Labeo rohita ROHU_003787 (Elongation factor Tu)

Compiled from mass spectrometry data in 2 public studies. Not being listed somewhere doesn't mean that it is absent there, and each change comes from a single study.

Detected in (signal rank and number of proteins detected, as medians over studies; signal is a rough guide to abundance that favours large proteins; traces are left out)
* kidney (Labeo rohita with Edwardsiella tarda) [#210 of 660 (1 study)]
* kidney [#310 of 820 (1 study)]
* intestine [#540 of 2000 (1 study)]